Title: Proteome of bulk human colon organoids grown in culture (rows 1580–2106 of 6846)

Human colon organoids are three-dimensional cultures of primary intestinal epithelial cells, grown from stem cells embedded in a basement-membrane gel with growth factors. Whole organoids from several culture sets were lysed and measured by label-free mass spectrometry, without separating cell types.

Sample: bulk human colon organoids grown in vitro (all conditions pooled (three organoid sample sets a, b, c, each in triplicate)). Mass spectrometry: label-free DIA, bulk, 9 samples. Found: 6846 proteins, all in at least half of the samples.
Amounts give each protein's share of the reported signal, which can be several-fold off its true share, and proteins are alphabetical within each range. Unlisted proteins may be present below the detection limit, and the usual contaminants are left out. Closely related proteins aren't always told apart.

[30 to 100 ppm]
• Alpha-2-macroglobulin-like protein 1 (A2ML1)
• Acetoacetyl-CoA synthetase (AACS)
• Mth938 domain-containing protein (AAMDC)
• ATP-binding cassette sub-family F member 1 (ABCF1)
• Short-chain specific acyl-CoA dehydrogenase, mitochondrial (ACADS)
• Acetyl-CoA acetyltransferase, mitochondrial (ACAT1)
• Golgi resident protein GCP60 (ACBD3)
• Acyl-CoA-binding domain-containing protein 5 (ACBD5)
• Angiotensin-converting enzyme 2 (ACE2)
• Acyl-coenzyme A thioesterase 1 (ACOT1)
• Peroxisomal acyl-coenzyme A oxidase 1 (ACOX1)
• Prostatic acid phosphatase (ACP3)
• Long-chain-fatty-acid--CoA ligase 5 (ACSL5)
• Actin, alpha skeletal muscle (ACTA1)
• Acylphosphatase-1 (ACYP1)
• Disintegrin and metalloproteinase domain-containing protein 10 (ADAM10)
• Adhesion G-protein coupled receptor F1 (ADGRF1)
• Adhesion G-protein coupled receptor G6 (ADGRG6)
• Alcohol dehydrogenase 1C (ADH1C)
• Adenosine kinase (ADK)
• Proteasomal ubiquitin receptor ADRM1 (ADRM1)
• Apoptosis-inducing factor 1, mitochondrial (AIFM1)
• Aminoacyl tRNA synthase complex-interacting multifunctional protein 2 (AIMP2)
• AH receptor-interacting protein (AIP)
• A-kinase anchor protein 13 (AKAP13)
• Aldo-keto reductase family 1 member B1 (AKR1B1)
• Aldo-keto reductase family 1 member C2 (AKR1C2)
• Aldo-keto reductase family 7 member A3 (AKR7A3)
• CD166 antigen (ALCAM)
• Aldehyde dehydrogenase X, mitochondrial (ALDH1B1)
• Alkaline phosphatase, germ cell type (ALPG)
• Ankyrin repeat domain-containing protein 12 (ANKRD12)
• Acidic leucine-rich nuclear phosphoprotein 32 family member E (ANP32E)
• Annexin A7 (ANXA7)
• AP-1 complex subunit gamma-1 (AP1G1)
• AP-2 complex subunit alpha-1 (AP2A1)
• AP-3 complex subunit sigma-1 (AP3S1)
• DCC-interacting protein 13-beta (APPL2)
• ADP-ribosylation factor 5 (ARF5)
• ADP-ribosylation factor GTPase-activating protein 1 (ARFGAP1)
• ADP-ribosylation factor GTPase-activating protein 3 (ARFGAP3)
• Rho GTPase-activating protein 12 (ARHGAP12)
• ADP-ribosylation factor-like protein 1 (ARL1)
• ADP-ribosylation factor-like protein 3 (ARL3)
• Beta-arrestin-1 (ARRB1)
• Arylsulfatase B (ARSB)
• ASNSD1 upstream open reading frame protein (ASDURF)
• Histone chaperone ASF1A (ASF1A)
• Isoaspartyl peptidase/L-asparaginase (ASRGL1)
• ATP synthase F(1) complex subunit gamma, mitochondrial (ATP5F1C)
• ATP synthase subunit epsilon-like protein, mitochondrial (ATP5F1EP2)
• ATP synthase F(0) complex subunit k, mitochondrial (ATP5MK)
• V-type proton ATPase subunit S1 (ATP6AP1)
• V-type proton ATPase subunit d 1 (ATP6V0D1)
• V-type proton ATPase subunit E 1 (ATP6V1E1)
• BAG family molecular chaperone regulator 1 (BAG1)
• BAR/IMD domain-containing adapter protein 2 (BAIAP2)
• Apoptosis regulator BAX (BAX)
• BRCA2 and CDKN1A-interacting protein (BCCIP)
• B-cell CLL/lymphoma 7 protein family member C (BCL7C)
• Biogenesis of lysosome-related organelles complex 1 subunit 2 (BLOC1S2)
• Biogenesis of lysosome-related organelles complex 1 subunit 5 (BLOC1S5)
• BolA-like protein 1 (BOLA1)
• Golgi-resident adenosine 3',5'-bisphosphate 3'-phosphatase (BPNT2)
• Mitotic checkpoint protein BUB3 (BUB3)
• eIF5-mimic protein 2 (BZW1)
• UPF0449 protein C19orf25 (C19orf25)
• Leydig cell tumor 10 kDa protein homolog (C19orf53)
• Uncharacterized protein C1orf50 (C1orf50)
• Caspase activity and apoptosis inhibitor 1 (CAAP1)
• Multifunctional protein CAD (CAD)
• Calpain-2 catalytic subunit (CAPN2)
• F-actin-uncapping protein LRRC16A (CARMIL1)
• Cysteine--tRNA ligase, cytoplasmic (CARS1)
• Caspase-6 (CASP6)
• Caspase-7 (CASP7)
• Carbonyl reductase [NADPH] 3 (CBR3)
• Cystathionine beta-synthase (CBS)
• Cell division cycle and apoptosis regulator protein 1 (CCAR1)
• Cell cycle and apoptosis regulator protein 2 (CCAR2)
• Coiled-coil domain-containing protein 25 (CCDC25)
• Coiled-coil domain-containing protein 50 (CCDC50)
• CD2 antigen cytoplasmic tail-binding protein 2 (CD2BP2)
• CD70 antigen (CD70)
• Cell division cycle 5-like protein (CDC5L)
• Cyclin-dependent kinase 11B (CDK11B)
• CDK5 regulatory subunit-associated protein 3 (CDK5RAP3)
• Cyclin-dependent kinase inhibitor 1B (CDKN1B)
• Calcium homeostasis endoplasmic reticulum protein (CHERP)
• Charged multivesicular body protein 1b (CHMP1B)
• Charged multivesicular body protein 3 (CHMP3)
• Cytosolic iron-sulfur assembly component 2B (CIAO2B)
• CDGSH iron-sulfur domain-containing protein 2 (CISD2)
• Citron Rho-interacting kinase (CIT)
• Claudin-3 (CLDN3)
• Chloride intracellular channel protein 4 (CLIC4)
• ATP-dependent Clp protease proteolytic subunit, mitochondrial (CLPP)
• CCR4-NOT transcription complex subunit 3 (CNOT3)
• Cytochrome c oxidase assembly factor 3 homolog, mitochondrial (COA3)
• Collagen alpha-1(XV) chain (COL15A1)
• COP9 signalosome complex subunit 8 (COPS8)
• Carboxypeptidase D (CPD)
• Copine-3 (CPNE3)
• Serine/threonine-protein phosphatase CPPED1 (CPPED1)
• Protein disulfide isomerase CRELD2 (CRELD2)
• Cold shock domain-containing protein E1 (CSDE1)
• Exportin-2 (CSE1L)
• C-terminal-binding protein 1 (CTBP1)
• CTTNBP2 N-terminal-like protein (CTTNBP2NL)
• Spliceosome-associated protein CWC15 homolog (CWC15)
• Cytochrome c1, heme protein, mitochondrial (CYC1)
• Nucleolar RNA helicase 2 (DDX21)
• ATP-dependent RNA helicase DDX42 (DDX42)
• DENN domain-containing protein 4C (DENND4C)
• 7-dehydrocholesterol reductase (DHCR7)
• Dehydrogenase/reductase SDR family member 11 (DHRS11)
• Dihydrolipoyllysine-residue acetyltransferase component of pyruvate dehydrogenase complex, mitochondrial (DLAT)
• DnaJ homolog subfamily C member 10 (DNAJC10)
• DnaJ homolog subfamily C member 11 (DNAJC11)
• Dynamin-1-like protein (DNM1L)
• Deoxyhypusine hydroxylase (DOHH)
• Zinc finger protein ubi-d4 (DPF2)
• E3 ubiquitin-protein ligase DTX4 (DTX4)
• Cytoplasmic dynein 1 light intermediate chain 1 (DYNC1LI1)
• Delta(3,5)-Delta(2,4)-dienoyl-CoA isomerase, mitochondrial (ECH1)
• Enoyl-CoA delta isomerase 1, mitochondrial (ECI1)
• Ephrin-B1 (EFNB1)
• 116 kDa U5 small nuclear ribonucleoprotein component (EFTUD2)
• EH domain-containing protein 4 (EHD4)
• Eukaryotic translation initiation factor 2A (EIF2A)
• Eukaryotic translation initiation factor 3 subunit C (EIF3C)
• Eukaryotic translation initiation factor 3 subunit D (EIF3D)
• Eukaryotic translation initiation factor 3 subunit E (EIF3E)
• Eukaryotic translation initiation factor 3 subunit H (EIF3H)
• Eukaryotic translation initiation factor 3 subunit K (EIF3K)
• Eukaryotic initiation factor 4A-III (EIF4A3)
• Eukaryotic translation initiation factor 4E-binding protein 2 (EIF4EBP2)
• Eukaryotic translation initiation factor 4 gamma 2 (EIF4G2)
• Emerin (EMD)
• Echinoderm microtubule-associated protein-like 2 (EML2)
• Endonuclease domain-containing 1 protein (ENDOD1)
• Nucleoside diphosphate phosphatase ENTPD5 (ENTPD5)
• Band 4.1-like protein 1 (EPB41L1)
• Epsin-1 (EPN1)
• Epiplakin (EPPK1)
• Endoplasmic reticulum aminopeptidase 1 (ERAP1)
• Eukaryotic peptide chain release factor subunit 1 (ETF1)
• Envoplakin (EVPL)
• FAS-associated death domain protein (FADD)
• Protein FAM32A (FAM32A)
• Protein FAM3C (FAM3C)
• Protein FAM50A (FAM50A)
• Protein FAM83H (FAM83H)
• Protein FAM98B (FAM98B)
• Phenylalanine--tRNA ligase alpha subunit (FARSA)
• Phenylalanine--tRNA ligase beta subunit (FARSB)
• rRNA 2'-O-methyltransferase fibrillarin (FBL)
• High affinity immunoglobulin gamma Fc receptor I (FCGR1A)
• Ferredoxin-2, mitochondrial (FDX2)
• Fibroblast growth factor 2 (FGF2)
• Peptidyl-prolyl cis-trans isomerase FKBP1B (FKBP1B)
• Filamin-C (FLNC)
• FLYWCH family member 2 (FLYWCH2)
• Protein farnesyltransferase subunit beta (FNTB)
• Plasma alpha-L-fucosidase (FUCA2)
• Gamma-aminobutyric acid receptor-associated protein-like 2 (GABARAPL2)
• Large ribosomal subunit protein mL64 (GADD45GIP1)
• Polypeptide N-acetylgalactosaminyltransferase 1 (GALNT1)
• N-acetylgalactosaminyltransferase 7 (GALNT7)
• Trifunctional purine biosynthetic protein adenosine-3 (GART)
• Transcription factor GATA-6 (GATA6)
• 1,4-alpha-glucan-branching enzyme (GBE1)
• Pro-glucagon (GCG)
• Glutamate--cysteine ligase catalytic subunit (GCLC)
• ADP-ribosylation factor-binding protein GGA1 (GGA1)
• Beta-galactosidase (GLB1)
• GMP reductase 2 (GMPR2)
• GMP synthase [glutamine-hydrolyzing] (GMPS)
• Guanine nucleotide-binding protein subunit alpha-11 (GNA11)
• Guanine nucleotide-binding protein G(I)/G(S)/G(O) subunit gamma-5 (GNG5)
• Golgin subfamily A member 5 (GOLGA5)
• Protein GOLM2 (GOLM2)
• Gephyrin (GPHN)
• Phospholipid hydroperoxide glutathione peroxidase GPX4 (GPX4)
• Glyoxylate reductase/hydroxypyruvate reductase (GRHPR)
• G-rich sequence factor 1 (GRSF1)
• Glutamate-rich WD repeat-containing protein 1 (GRWD1)
• Glutathione S-transferase kappa 1 (GSTK1)
• Beta-glucuronidase (GUSB)
• Trifunctional enzyme subunit beta, mitochondrial (HADHB)
• Holocytochrome c-type synthase (HCCS)
• Histone deacetylase 7 (HDAC7)
• Hepatoma-derived growth factor-related protein 2 (HDGFL2)
• Haloacid dehalogenase-like hydrolase domain-containing protein 3 (HDHD3)
• Beta-hexosaminidase subunit alpha (HEXA)
• Homogentisate 1,2-dioxygenase (HGD)
• Hepatocyte growth factor-regulated tyrosine kinase substrate (HGS)
• Hexokinase-2 (HK2)
• Hydroxymethylglutaryl-CoA lyase, mitochondrial (HMGCL)
• High mobility group nucleosome-binding domain-containing protein 5 (HMGN5)
• Heme oxygenase 2 (HMOX2)
• Hepatocyte nuclear factor 4-alpha (HNF4A)
• Histamine N-methyltransferase (HNMT)
• Heterogeneous nuclear ribonucleoprotein U-like protein 1 (HNRNPUL1)
• Protein Hook homolog 1 (HOOK1)
• 3-hydroxyacyl-CoA dehydrogenase type-2 (HSD17B10)
• Heat shock-related 70 kDa protein 2 (HSPA2)
• Heat shock 70 kDa protein 4L (HSPA4L)
• Protein HTATIP2 (HTATIP2)
• 17S U2 SnRNP complex component HTATSF1 (HTATSF1)
• Serine protease HTRA2, mitochondrial (HTRA2)
• E3 ubiquitin-protein ligase HUWE1 (HUWE1)
• Isoleucine--tRNA ligase, cytoplasmic (IARS1)
• Insulin-degrading enzyme (IDE)
• Insulin-like growth factor-binding protein 2 (IGFBP2)
• Inverted formin-2 (INF2)
• SOSS complex subunit C (INIP)
• Importin-5 (IPO5)
• Ras GTPase-activating-like protein IQGAP2 (IQGAP2)
• Immunity-related GTPase family Q protein (IRGQ)
• Iron-sulfur cluster assembly 2 homolog, mitochondrial (ISCA2)
• Isochorismatase domain-containing protein 1 (ISOC1)
• Inositol-tetrakisphosphate 1-kinase (ITPK1)
• Protein IWS1 homolog (IWS1)
• Transcription factor JunD (JUND)
• E3 ubiquitin-protein ligase KCMF1 (KCMF1)
• Sickle tail protein homolog (KIAA1217)
• Uncharacterized protein KIAA1671 (KIAA1671)
• Kinesin light chain 1 (KLC1)
• Kallikrein-1 (KLK1)
• Kallikrein-6 (KLK6)
• Laminin subunit alpha-4 (LAMA4)
• Ragulator complex protein LAMTOR3 (LAMTOR3)
• Glutathione S-transferase LANCL1 (LANCL1)
• La-related protein 4B (LARP4B)
• Mitochondrial proton/calcium exchanger protein (LETM1)
• Galectin-related protein (LGALSL)
• Phospholysine phosphohistidine inorganic pyrophosphate phosphatase (LHPP)
• Protein LLP homolog (LLPH)
• Protein ERGIC-53 (LMAN1)
• Lon protease homolog, mitochondrial (LONP1)
• Low-density lipoprotein receptor-related protein 2 (LRP2)
• Leucine-rich repeat-containing protein 1 (LRRC1)
• Leucine-rich repeat-containing protein 47 (LRRC47)
• U6 snRNA-associated Sm-like protein LSm1 (LSM1)
• Protein LSM14 homolog A (LSM14A)
• Putative RNA-binding protein Luc7-like 2 (LUC7L2)
• Tyrosine-protein kinase Lyn (LYN)
• Acyl-protein thioesterase 1 (LYPLA1)
• Protein mago nashi homolog (MAGOH)
• Protein MAL2 (MAL2)
• Dual specificity mitogen-activated protein kinase kinase 2 (MAP2K2)
• Mitogen-activated protein kinase 13 (MAPK13)
• Methionine--tRNA ligase, cytoplasmic (MARS1)
• Methionine adenosyltransferase 2 subunit beta (MAT2B)
• Methylmalonyl-CoA epimerase, mitochondrial (MCEE)
• DNA replication licensing factor MCM3 (MCM3)
• Malignant T-cell-amplified sequence 1 (MCTS1)
• Calcium uniporter protein, mitochondrial (MCU)
• 7SK snRNA methylphosphate capping enzyme (MEPCE)
• Microfibrillar-associated protein 1 (MFAP1)
• MICOS complex subunit MIC13 (MICOS13)
• Interstitial collagenase (MMP1)
• Methylmalonyl-CoA mutase, mitochondrial (MMUT)
• MOB kinase activator 1A (MOB1A)
• U3 small nucleolar ribonucleoprotein protein MPP10 (MPHOSPH10)
• Large ribosomal subunit protein mL43 (MRPL43)
• Large ribosomal subunit protein mL62 (MRPL58)
• Small ribosomal subunit protein bS16m (MRPS16)
• Large ribosomal subunit protein mL66 (MRPS18A)
• Small ribosomal subunit protein mS23 (MRPS23)
• Small ribosomal subunit protein mS34 (MRPS34)
• Small ribosomal subunit protein bS6m (MRPS6)
• Male-specific lethal 1 homolog (MSL1)
• Methionine-R-sulfoxide reductase B2, mitochondrial (MSRB2)
• S-methyl-5'-thioadenosine phosphorylase (MTAP)
• Myosin-11 (MYH11)
• Unconventional myosin-XVB (MYO15B)
• Unconventional myosin-Ia (MYO1A)
• Myoferlin (MYOF)
• N-acetyl-D-glucosamine kinase (NAGK)
• Alpha-soluble NSF attachment protein (NAPA)
• Cytoplasmic protein NCK2 (NCK2)
• Nuclear receptor corepressor 2 (NCOR2)
• Protein NDNF (NDNF)
• Cytochrome c oxidase subunit NDUFA4 (NDUFA4)
• Acyl carrier protein, mitochondrial (NDUFAB1)
• NADH dehydrogenase [ubiquinone] 1 beta subcomplex subunit 10 (NDUFB10)
• NADH dehydrogenase [ubiquinone] 1 beta subcomplex subunit 2, mitochondrial (NDUFB2)
• Nebulin (NEB)
• Adaptin ear-binding coat-associated protein 1 (NECAP1)
• Nectin-2 (NECTIN2)
• Nuclear transcription factor Y subunit beta (NFYB)
• Na(+)/H(+) exchange regulatory cofactor NHE-RF2 (NHERF2)
• Nidogen-2 (NID2)
• Protein NipSnap homolog 2 (NIPSNAP2)
• Deaminated glutathione amidase (NIT1)
• N-myc-interactor (NMI)
• Nucleolar protein 56 (NOP56)
• Nitric oxide synthase 3 (NOS3)
• GTPase NRas (NRAS)
• Sterol-4-alpha-carboxylate 3-dehydrogenase, decarboxylating (NSDHL)
• Vesicle-fusing ATPase (NSF)
• 5'(3')-deoxyribonucleotidase, cytosolic type (NT5C)
• Cytosolic 5'-nucleotidase 3A (NT5C3A)
• Cleavage and polyadenylation specificity factor subunit 5 (NUDT21)
• Diphosphoinositol polyphosphate phosphohydrolase 2 (NUDT4)
• Nuclear pore complex protein Nup153 (NUP153)
• Nucleoporin Nup43 (NUP43)
• Nuclear pore complex protein Nup98-Nup96 (NUP98)
• Out at first protein homolog (OAF)
• Occludin (OCLN)
• Mitochondrial inner membrane protein OXA1L (OXA1L)
• Serine/threonine-protein kinase OSR1 (OXSR1)
• RNA polymerase II-associated factor 1 homolog (PAF1)
• Polyadenylate-binding protein-interacting protein 1 (PAIP1)
• Peptidyl-glycine alpha-amidating monooxygenase (PAM)
• Partitioning defective 6 homolog beta (PARD6B)
• Poly [ADP-ribose] polymerase 1 (PARP1)
• Protein mono-ADP-ribosyltransferase PARP4 (PARP4)
• Protein PAXX (PAXX)
• Phenazine biosynthesis-like domain-containing protein (PBLD)
• Pterin-4-alpha-carbinolamine dehydratase 2 (PCBD2)
• Protocadherin-15 (PCDH15)
• Ethanolamine-phosphate cytidylyltransferase (PCYT2)
• Programmed cell death protein 10 (PDCD10)
• Phosducin-like protein 3 (PDCL3)
• Peroxisomal membrane protein PEX14 (PEX14)
• 6-phosphofructo-2-kinase/fructose-2,6-bisphosphatase 2 (PFKFB2)
• Phosphoglycerate kinase 2 (PGK2)
• Phosphoacetylglucosamine mutase (PGM3)
• Glycerol-3-phosphate phosphatase (PGP)
• Phosphorylated adapter RNA export protein (PHAX)
• Phosphatidylinositol-binding clathrin assembly protein (PICALM)
• PIH1 domain-containing protein 1 (PIH1D1)
• PITH domain-containing protein 1 (PITHD1)
• cAMP-dependent protein kinase inhibitor beta (PKIB)
• Multifunctional procollagen lysine hydroxylase and glycosyltransferase LH3 (PLOD3)
• Pyridoxal phosphate homeostasis protein (PLPBP)
• DNA polymerase delta catalytic subunit (POLD1)
• DNA-directed RNA polymerase II subunit RPB4 (POLR2D)
• DNA-directed RNA polymerase II subunit RPB9 (POLR2I)
• Proteasome maturation protein (POMP)
• Serum paraoxonase/arylesterase 2 (PON2)
• Periphilin-1 (PPHLN1)
• Peptidyl-prolyl cis-trans isomerase D (PPID)
• Peptidyl-prolyl cis-trans isomerase H (PPIH)
• Peptidyl-prolyl cis-trans isomerase-like 3 (PPIL3)
• Serine/threonine-protein phosphatase 6 catalytic subunit (PPP6C)
• Serine/threonine-protein phosphatase 6 regulatory subunit 3 (PPP6R3)
• Peroxisome proliferator-activated receptor gamma coactivator-related protein 1 (PPRC1)
• Protein regulator of cytokinesis 1 (PRC1)
• 5'-AMP-activated protein kinase subunit beta-1 (PRKAB1)
• cAMP-dependent protein kinase catalytic subunit alpha (PRKACA)
• DNA-dependent protein kinase catalytic subunit (PRKDC)
• Protein arginine N-methyltransferase 1 (PRMT1)
• Protein arginine N-methyltransferase 5 (PRMT5)
• Vitamin K-dependent protein C (PROC)
• Serine/threonine-protein kinase PRP4 homolog (PRP4K)
• Pre-mRNA-processing factor 6 (PRPF6)
• Pre-mRNA-processing-splicing factor 8 (PRPF8)
• Phosphoribosyl pyrophosphate synthase-associated protein 2 (PRPSAP2)
• Protein PRRC1 (PRRC1)
• Prostamide/prostaglandin F synthase (PRXL2B)
• Proteasome subunit beta type-8 (PSMB8)
• 26S proteasome non-ATPase regulatory subunit 12 (PSMD12)
• 26S proteasome non-ATPase regulatory subunit 3 (PSMD3)
• 26S proteasome non-ATPase regulatory subunit 6 (PSMD6)
• 26S proteasome non-ATPase regulatory subunit 8 (PSMD8)
• PSME3-interacting protein (PSME3IP1)
• Phosphoserine phosphatase (PSPH)
• N-acetyltaurine hydrolase (PTER)
• Prostaglandin reductase 2 (PTGR2)
• Tyrosine-protein phosphatase non-receptor type 11 (PTPN11)
• Receptor-type tyrosine-protein phosphatase F (PTPRF)
• Receptor-type tyrosine-protein phosphatase kappa (PTPRK)
• Pituitary tumor-transforming gene 1 protein-interacting protein (PTTG1IP)
• Poly(U)-binding-splicing factor PUF60 (PUF60)
• Poliovirus receptor (PVR)
• Glutamine--tRNA ligase (QARS1)
• Rab11 family-interacting protein 3 (RAB11FIP3)
• Ras-related protein Rab-14 (RAB14)
• Ras-related protein Rab-25 (RAB25)
• Ras-related protein Rab-2A (RAB2A)
• Ras-related protein Rab-6A (RAB6A)
• Ras-related protein Ral-B (RALB)
• RNA guanine-N7 methyltransferase activating subunit (RAMAC)
• Ran-binding protein 3 (RANBP3)
• Ras-related protein Rap-2b (RAP2B)
• Arginine--tRNA ligase, cytoplasmic (RARS1)
• RNA-binding protein 25 (RBM25)
• RNA-binding protein 39 (RBM39)
• RalBP1-associated Eps domain-containing protein 1 (REPS1)
• Reticulophagy regulator 3 (RETREG3)
• Oligoribonuclease, mitochondrial (REXO2)
• Guanine nucleotide exchange factor subunit RIC1 (RIC1)
• E3 ubiquitin-protein ligase RNF114 (RNF114)
• E3 ubiquitin-protein ligase RNF220 (RNF220)
• RNA-binding protein with serine-rich domain 1 (RNPS1)
• Replication protein A 14 kDa subunit (RPA3)
• Large ribosomal subunit protein uL16 (RPL10)
• Large ribosomal subunit protein eL32 (RPL32)
• Ribosomal L1 domain-containing protein 1 (RSL1D1)
• RNA transcription, translation and transport factor protein (RTRAF)
• RWD domain-containing protein 4 (RWDD4)
• Serine--tRNA ligase, mitochondrial (SARS2)
• Ribosome maturation protein SBDS (SBDS)
• Lathosterol oxidase (SC5D)
• Scavenger receptor class B member 1 (SCARB1)
• Secretogranin-2 (SCG2)
• Short coiled-coil protein (SCOC)
• SEC23-interacting protein (SEC23IP)
• Selenoprotein F (SELENOF)
• Selenide, water dikinase 1 (SEPHS1)
• Septin-8 (SEPTIN8)
• Serpin B7 (SERPINB7)
• Splicing factor 3B subunit 6 (SF3B6)
• SH3 domain-binding glutamic acid-rich-like protein 2 (SH3BGRL2)
• Endophilin-B1 (SH3GLB1)
• Serine hydroxymethyltransferase, cytosolic (SHMT1)
• Shootin-1 (SHTN1)
• Suppressor of IKBKE 1 (SIKE1)
• SLAIN motif-containing protein 2 (SLAIN2)
• Solute carrier family 12 member 2 (SLC12A2)
• Chloride anion exchanger (SLC26A3)
• Metal cation symporter ZIP14 (SLC39A14)
• Structural maintenance of chromosomes protein 4 (SMC4)
• Telomerase-binding protein EST1A (SMG6)
• Smad nuclear-interacting protein 1 (SNIP1)
• U5 small nuclear ribonucleoprotein 40 kDa protein (SNRNP40)
• U1 small nuclear ribonucleoprotein A (SNRPA)
• SNW domain-containing protein 1 (SNW1)
• Sorting nexin-2 (SNX2)
• Vinexin (SORBS3)
• Sperm-associated antigen 7 (SPAG7)
• Protein Spindly (SPDL1)
• Spondin-1 (SPON1)
• Spermidine synthase (SRM)
• Signal recognition particle 14 kDa protein (SRP14)
• Serine/arginine repetitive matrix protein 1 (SRRM1)
• Protein SSXT (SS18)
• FACT complex subunit SSRP1 (SSRP1)
• Suppressor of tumorigenicity 14 protein (ST14)
• Signal transducing adapter molecule 2 (STAM2)
• Signal transducer and activator of transcription 1-alpha/beta (STAT1)
• Stromal interaction molecule 1 (STIM1)
• Syntaxin-12 (STX12)
• Succinate--CoA ligase [GDP-forming] subunit beta, mitochondrial (SUCLG2)
• SUZ RNA-binding domain-containing (SZRD1)
• Transforming acidic coiled-coil-containing protein 1 (TACC1)
• TAR DNA-binding protein 43 (TARDBP)
• Tubulin-folding cofactor B (TBCB)
• Tubulin-specific chaperone C (TBCC)
• F-box-like/WD repeat-containing protein TBL1XR1 (TBL1XR1)
• T-box transcription factor TBX3 (TBX3)
• Treacle protein (TCOF1)
• Telomeric repeat-binding factor 2-interacting protein 1 (TERF2IP)
• Testis-expressed protein 264 (TEX264)
• Trans-Golgi network integral membrane protein 2 (TGOLN2)
• tRNA (32-2'-O)-methyltransferase regulator THADA (THADA)
• Thrombospondin-1 (THBS1)
• Thrombospondin-2 (THBS2)
• Metalloproteinase inhibitor 2 (TIMP2)
• TIP41-like protein (TIPRL)
• Tight junction protein ZO-3 (TJP3)
• Serine/threonine-protein kinase tousled-like 2 (TLK2)
• Transmembrane 9 superfamily member 3 (TM9SF3)
• Transmembrane 9 superfamily member 4 (TM9SF4)
• Transmembrane emp24 domain-containing protein 4 (TMED4)
• Transmembrane emp24 domain-containing protein 5 (TMED5)
• Transportin-1 (TNPO1)
• Target of Myb1 membrane trafficking protein (TOM1)
• Mitochondrial import receptor subunit TOM22 homolog (TOMM22)
• Mitochondrial import receptor subunit TOM40 homolog (TOMM40)
• Torsin-1A-interacting protein 1 (TOR1AIP1)
• Torsin-1A-interacting protein 2 (TOR1AIP2)
• TP53-binding protein 1 (TP53BP1)
• Tumor protein D53 (TPD52L1)
• Tripeptidyl-peptidase 2 (TPP2)
• Taperin (TPRN)
• Trafficking protein particle complex subunit 3 (TRAPPC3)
• E3 ubiquitin/ISG15 ligase TRIM25 (TRIM25)
• TRIO and F-actin-binding protein (TRIOBP)
• Multifunctional methyltransferase subunit TRM112-like protein (TRMT112)
• Translin (TSN)
• U5 small nuclear ribonucleoprotein TSSC4 (TSSC4)
• Tetratricopeptide repeat protein 38 (TTC38)
• TELO2-interacting protein 1 homolog (TTI1)
• Tubulin gamma-1 chain (TUBG1)
• Terminal uridylyltransferase 4 (TUT4)
• Terminal uridylyltransferase 7 (TUT7)
• Golgi apparatus membrane protein TVP23 homolog C (TVP23C)
• Twinfilin-2 (TWF2)
• Uveal autoantigen with coiled-coil domains and ankyrin repeats (UACA)
• SUMO-activating enzyme subunit 2 (UBA2)
• Ubiquitin-associated protein 2 (UBAP2)
• Ubiquitin-conjugating enzyme E2 A (UBE2A)
• Ubiquitin-conjugating enzyme E2 G1 (UBE2G1)
• Ubiquitin-conjugating enzyme E2 G2 (UBE2G2)
• Ubiquitin-conjugating enzyme E2 R2 (UBE2R2)
• Ubiquitin recognition factor in ER-associated degradation protein 1 (UFD1)
• UDP-glucuronosyltransferase 2A2 (UGT2A2)
• UDP-glucuronosyltransferase 2B17 (UGT2B17)
• Regulator of nonsense transcripts 1 (UPF1)
• Cytochrome b-c1 complex subunit 6, mitochondrial (UQCRH)
• Unconventional prefoldin RPB5 interactor 1 (URI1)
• Harmonin (USH1C)
• Valine--tRNA ligase (VARS1)
• Synaptic vesicle membrane protein VAT-1 homolog (VAT1)
• Non-selective voltage-gated ion channel VDAC3 (VDAC3)
• Pantetheinase (VNN1)
• WASH complex subunit 2A (WASHC2A)
• Actin nucleation-promoting factor WASL (WASL)
• WW domain-binding protein 11 (WBP11)
• WD repeat-containing protein 55 (WDR55)
• Exportin-1 (XPO1)
• Tyrosine--tRNA ligase, mitochondrial (YARS2)
• YTH domain-containing family protein 3 (YTHDF3)
• Transcription factor YY2 (YY2)
• Zinc finger and BTB domain-containing protein 7B (ZBTB7B)
• Protein archease (ZBTB8OS)
• Zinc finger CCCH domain-containing protein 11A (ZC3H11A)
• Zinc finger CCCH-type antiviral protein 1-like (ZC3HAV1L)
• DBIRD complex subunit ZNF326 (ZNF326)
• Zinc finger protein 706 (ZNF706)
• Zinc finger protein ZPR1 (ZPR1)
• Zinc finger Ran-binding domain-containing protein 2 (ZRANB2)